**Hmgcl – Hydroxymethylglutaryl-CoA lyase, mitochondrial, Mus musculus (entries 1 to 206 of 412)**

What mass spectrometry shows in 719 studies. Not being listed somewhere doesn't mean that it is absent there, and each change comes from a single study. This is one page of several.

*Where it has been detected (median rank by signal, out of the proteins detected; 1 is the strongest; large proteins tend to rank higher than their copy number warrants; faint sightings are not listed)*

- kidney tubules; no. 300 of 6100 (2 studies, 250 to 340)
- J774A.1 cells; no. 330 of 5900 (1 study)
- hepatocytes; no. 300 of 3600 (6 studies, 89 to 1000)
- liver; no. 340 of 4400 (98 studies, middle half 250 to 460)
- intestinal epithelial cells; no. 530 of 7300 (1 study)
- kidney; no. 430 of 4800 (28 studies, middle half 320 to 620)
- liver-recruited macrophages; no. 440 of 4600 (1 study)
- gastric epithelial cells; no. 440 of 4400 (1 study)
- macrophages; no. 510 of 5500 (2 studies, 430 to 580)
- large intestine; no. 640 of 7300 (1 study)
- small intestine; no. 560 of 5200 (3 studies, 260 to 1900)
- lacrimal gland; no. 300 of 1500 (1 study)
- colon epithelium (Mus musculus with Citrobacter rodentium); no. 650 of 6300 (1 study)
- intestinal crypts; no. 530 of 4100 (1 study)
- fetal liver HSPCs; no. 520 of 3800 (1 study)
- colon epithelial cells; no. 690 of 5800 (4 studies, 240 to 1200)
- BMA3.1A7 cells; no. 700 of 5500 (1 study)
- left ventricle; no. 640 of 4600 (7 studies, 130 to 840)
- intestine; no. 760 of 6000 (4 studies, 380 to 1800)
- right ventricle; no. 690 of 4800 (4 studies, 590 to 840)
- primary hepatocytes; no. 710 of 4900 (2 studies, 460 to 950)
- bone marrow-derived dendritic cells (Mus musculus with Murine coronavirus); no. 530 of 2600 (1 study)
- cultured hippocampal neurons; no. 700 of 4400 (1 study)
- heart infarct border zone; no. 570 of 2900 (1 study)
- right atrium; no. 800 of 5500 (2 studies, 790 to 810)
- brown adipose tissue; no. 670 of 3800 (12 studies, middle half 630 to 900)
- proximal colon; no. 870 of 5900 (1 study)
- skeletal muscle fibers; no. 480 of 1800 (1 study)
- lung fibroblasts; no. 960 of 7100 (1 study)
- cecum; no. 740 of 4200 (1 study)
- left atrium; no. 830 of 5300 (2 studies, 770 to 890)
- preosteoclasts; no. 870 of 5600 (1 study)
- N9 microglia; no. 940 of 6300 (1 study)
- circle of Willis; no. 760 of 4000 (1 study)
- heart; no. 700 of 3400 (35 studies, middle half 590 to 930)
- heart left ventricle; no. 640 of 2900 (7 studies, 380 to 1800)
- Hoxb8-derived macrophages; no. 870 of 5100 (2 studies, 580 to 1200)
- RAW264.7 cells; no. 870 of 4900 (5 studies, 470 to 1600)
- pulmonary artery smooth muscle cells; no. 590 of 2200 (1 study)
- stomach; no. 1100 of 7700 (3 studies, 900 to 1800)
- type II pneumocytes; no. 510 of 1600 (1 study)
- subcutaneous adipose tissue; no. 1000 of 6200 (2 studies, 700 to 1300)
- spinal cord macrophages; no. 1200 of 8400 (1 study)
- spinal cord stem cell cultures; no. 900 of 4900 (1 study)
- cardiomyocytes; no. 550 of 1800 (3 studies, 370 to 660)
- gonadal white adipocytes; no. 1100 of 7600 (1 study)
- kidney (Mus musculus with Mouse kidney parvovirus); no. 600 of 2100 (1 study)
- primary neurons; no. 1300 of 9200 (1 study)
- leukemia stem cells; no. 1000 of 6100 (2 studies, 660 to 1400)
- dentate gyrus; no. 930 of 4700 (1 study)
- monocytic MDSCs; no. 590 of 1900 (1 study)
- liver sinusoidal endothelial cells; no. 1100 of 6500 (1 study)
- E0771 cells; no. 1100 of 6000 (1 study)
- diaphragm; no. 1100 of 6100 (1 study)
- ovary; no. 1200 of 6900 (2 studies, 450 to 1900)
- gonadal adipose tissue; no. 1100 of 6400 (1 study)
- adipose tissue; no. 1200 of 6500 (1 study)
- blood progenitor cells; no. 1300 of 8300 (1 study)
- jejunum; no. 1100 of 5400 (3 studies, 1000 to 1500)
- muscle; no. 870 of 3500 (1 study)
- Y1 cells; no. 880 of 3400 (1 study)
- IMG microglial cells; no. 1300 of 7700 (2 studies)
- visceral adipose tissue; no. 1200 of 6300 (2 studies, 840 to 1600)
- B16 cells; no. 1100 of 5600 (1 study)
- splenic red pulp macrophages; no. 1200 of 6400 (1 study)
- small intestine epithelium; no. 1000 of 4200 (2 studies, 670 to 1300)
- BV-2 cells; no. 1200 of 6000 (5 studies, 870 to 1700)
- LLC cells; no. 1200 of 5500 (1 study)
- T cells; no. 1200 of 6100 (3 studies, 1100 to 1300)
- distal colon; no. 1200 of 6000 (1 study)
- GT1-7 cells; no. 980 of 3700 (1 study)
- Purkinje cells; no. 830 of 2600 (1 study)
- mixed forebrain culture; no. 940 of 3300 (1 study)
- lymph node T cells; no. 1400 of 7000 (1 study)
- cerebellum; no. 1300 of 6000 (7 studies, 970 to 1900)
- calvarial osteoblasts; no. 1200 of 4800 (1 study)
- glomerulus; no. 1100 of 4200 (5 studies, 270 to 2400)
- hepatoma cells; no. 1600 of 8600 (1 study)
- C2C12 myotubes; no. 1000 of 3700 (4 studies, 340 to 1600)
- peritoneal macrophages; no. 1400 of 6800 (1 study)
- kidney cortex; no. 720 of 1800 (1 study)
- rectus femoris muscle; no. 890 of 2700 (1 study)
- soleus muscle; no. 1100 of 4200 (7 studies, 570 to 1800)
- immortalized bone marrow-derived macrophages; no. 1200 of 4400 (5 studies, 420 to 2500)
- muscle-tendon junction; no. 1000 of 3400 (1 study)
- submandibular gland; no. 1100 of 3900 (1 study)
- bone marrow-derived macrophages; no. 1000 of 3600 (13 studies, middle half 500 to 1300)
- olfactory bulb; no. 1100 of 3600 (3 studies, 800 to 1200)
- skeletal muscle; no. 1000 of 3500 (14 studies, middle half 820 to 1300)
- subcutaneous white adipose tissue; no. 1400 of 6100 (3 studies, 1100 to 1400)
- bone marrow-derived dendritic cells; no. 950 of 2900 (2 studies, 480 to 1400)
- thalamus; no. 1700 of 8800 (1 study)
- Hoxb8-derived neutrophils; no. 1100 of 3900 (1 study)
- Neuro-2a cells; no. 1500 of 6900 (3 studies, 1000 to 1700)
- spleen; no. 1500 of 6600 (11 studies, middle half 1300 to 2000)
- spinal cord neural stem cells; no. 1300 of 5400 (1 study)
- mini-oocytes; no. 1400 of 6000 (1 study)
- cultured microglia; no. 1500 of 7000 (1 study)
- blastocyst; no. 1200 of 4400 (3 studies, 1100 to 1800)
- B cells; no. 1400 of 6000 (3 studies, 1300 to 1600)
- immortalized macrophages; no. 1100 of 3400 (2 studies, 790 to 1400)
- ileum; no. 1200 of 3800 (2 studies, 760 to 1600)
- cortical neurons (Mus musculus with West Nile virus); no. 1300 of 4800 (1 study)
- peritoneal exudate cells; no. 1300 of 4700 (1 study)
- microglia; no. 1500 of 6000 (9 studies, middle half 1200 to 1700)
- suprachiasmatic nucleus; no. 760 of 1500 (1 study)
- pancreas; no. 1600 of 7000 (3 studies, 1500 to 1800)
- embryonic cerebral cortex; no. 1500 of 6200 (2 studies, 1400 to 1600)
- neural stem cells; no. 1200 of 4000 (3 studies, 810 to 2700)
- brain endothelial cells; no. 1400 of 4900 (4 studies, 780 to 1800)
- embryo head; no. 1700 of 7400 (1 study)
- epididymal white adipose tissue; no. 1500 of 5500 (4 studies, 1300 to 2900)
- gastrocnemius muscle; no. 1200 of 3400 (5 studies, 610 to 1600)
- colon; no. 1200 of 3700 (10 studies, middle half 970 to 1500)
- midbrain; no. 1500 of 5100 (1 study)
- sublingual gland; no. 1300 of 3900 (1 study)
- reprogrammed hepatocytes; no. 1300 of 3800 (1 study)
- preCFU-E bone marrow progenitors; no. 1400 of 4400 (1 study)
- CD4+ T cells; no. 1600 of 6100 (9 studies, middle half 1400 to 2000)
- alveolar macrophages; no. 1300 of 4000 (1 study)
- osteoclasts; no. 1200 of 3400 (1 study)
- hippocampal neurons; no. 1800 of 7300 (2 studies, 1300 to 2200)
- RAW264.7 cells (Mus musculus with Streptococcus suis); no. 1100 of 2800 (1 study)
- spleen T cells; no. 1200 of 3300 (1 study)
- striatum; no. 1600 of 5700 (7 studies, 1100 to 3300)
- colon enterocytes; no. 830 of 1500 (1 study)
- bone marrow monocytes; no. 1400 of 4100 (1 study)
- bEnd.3 cells; no. 1600 of 5300 (2 studies, 1500 to 1600)
- back skin; no. 1300 of 3600 (1 study)
- peritoneal mast cells; no. 1500 of 4700 (1 study)
- prostate; no. 1200 of 3100 (2 studies, 940 to 1500)
- reticulocytes; no. 1100 of 2700 (1 study)
- colon absorptive progenitor cells; no. 890 of 1600 (1 study)
- lung tumor; no. 1600 of 5500 (1 study)
- forepaw; no. 1300 of 3500 (1 study)
- spleen B cells; no. 1700 of 5900 (2 studies)
- bone marrow pro/pre-B cells; no. 1400 of 4200 (1 study)
- activated B cells; no. 2000 of 7800 (2 studies, 1100 to 2800)
- fibroblasts; no. 1800 of 6400 (2 studies, 1200 to 2400)
- inhibitory forebrain neurons; no. 1400 of 3800 (1 study)
- cortex; no. 1500 of 4200 (3 studies)
- bone marrow-derived macrophages (Mus musculus with Mycobacterium avium); no. 1100 of 2100 (1 study)
- preMegE bone marrow progenitors; no. 1500 of 4200 (1 study)
- astrocytes; no. 1900 of 6800 (2 studies, 1300 to 2500)
- marginal zone B cells; no. 1600 of 4900 (1 study)
- forebrain; no. 2000 of 7600 (1 study)
- splenic marginal zone B cells; no. 1600 of 4900 (1 study)
- brain; no. 1700 of 5000 (40 studies, middle half 1300 to 2100)
- MutuDC cells; no. 1900 of 6400 (1 study)
- neocortex; no. 1700 of 5100 (1 study)
- cortical GFP-negative cells; no. 1500 of 3900 (2 studies, 840 to 2100)
- Hoxb8 progenitor cells; no. 1600 of 4800 (1 study)
- prefrontal cortex; no. 1800 of 5600 (4 studies, 1700 to 2300)
- lung neutrophils; no. 1500 of 4000 (2 studies, 1200 to 1800)
- bone marrow; no. 1600 of 4400 (4 studies, 1200 to 2200)
- thymus; no. 2200 of 7800 (3 studies, 1100 to 3600)
- CGR8 cells; no. 1900 of 6000 (1 study)
- Th17 cells; no. 1700 of 4600 (2 studies, 1200 to 2100)
- AML cells; no. 1800 of 5600 (1 study)
- lung; no. 1900 of 5700 (18 studies, middle half 1600 to 2300)
- pancreatic islets; no. 2100 of 7200 (4 studies, 1300 to 5600)
- pluripotent stem cells; no. 2100 of 7000 (1 study)
- MIN6 cells; no. 1900 of 5600 (2 studies, 1800 to 2000)
- neural retina; no. 2000 of 6200 (2 studies, 1900 to 2100)
- skin fibroblasts; no. 1800 of 5400 (1 study)
- cecal contents (microbial community with Mus musculus); no. 1100 of 1800 (1 study)
- aortic arch; no. 1000 of 1700 (1 study)
- colon crypt stem cells; no. 1000 of 1600 (1 study)
- activated splenocytes; no. 1800 of 5000 (1 study)
- blood basophils; no. 1500 of 3700 (1 study)
- corpus callosum; no. 1800 of 5100 (2 studies, 1800 to 1900)
- tendon; no. 1500 of 3600 (1 study)
- cerebral cortex; no. 2000 of 6300 (11 studies, middle half 1800 to 2100)
- back skin dermis; no. 1100 of 1900 (1 study)
- tibialis anterior muscle; no. 1100 of 2000 (3 studies, 760 to 1200)
- intestinal organoids; no. 1700 of 4600 (3 studies, 1200 to 2300)
- testis; no. 1800 of 5200 (9 studies, middle half 1500 to 2000)
- femur; no. 2000 of 6200 (1 study)
- bone marrow neutrophils; no. 1600 of 4000 (3 studies, 1100 to 2000)
- kidney glomerulus; no. 2400 of 8800 (1 study)
- forearm bone; no. 2100 of 6400 (1 study)
- pelvis; no. 2100 of 6100 (1 study)
- liver endothelial cells; no. 1700 of 4100 (1 study)
- hematopoietic progenitor cells; no. 2200 of 6600 (1 study)
- glomeruli; no. 2700 of 9700 (1 study)
- blood myeloid cells; no. 2100 of 6000 (1 study)
- abscess interface (Mus musculus with Staphylococcus aureus); no. 1300 of 2200 (1 study)
- cortical neurons; no. 2000 of 5500 (7 studies, 1400 to 3000)
- calvaria; no. 1900 of 4600 (1 study)
- cecal submucosal edema; no. 1300 of 2100 (1 study)
- gastruloids; no. 2000 of 5000 (1 study)
- iKras PDAC cells; no. 2000 of 5100 (1 study)
- hippocampus; no. 1900 of 4500 (33 studies, middle half 1700 to 2100)
- ear dermis; no. 1200 of 2000 (1 study)
- NSC-34 cells; no. 2200 of 6300 (1 study)
- primary myoblasts; no. 2000 of 5000 (2 studies, 1600 to 2400)
- Paneth cells; no. 1900 of 4600 (1 study)
- hypothalamus; no. 2200 of 6200 (6 studies, 2100 to 4000)
- CD8+ T cells; no. 2300 of 6700 (12 studies, middle half 1900 to 2800)
- neuroblastoma tumor; no. 2600 of 8200 (2 studies, 2100 to 3100)
- sperm; no. 1900 of 4200 (3 studies, 1700 to 2400)
- frontal cortex; no. 2100 of 5400 (2 studies, 1700 to 2600)
- 3T3-L1 adipocytes; no. 1600 of 3000 (1 study)
- alveolar type 2 cells; no. 1800 of 3700 (1 study)
- γδT17 cells; no. 2300 of 6100 (1 study)
- thoracic aorta; no. 2600 of 7900 (1 study)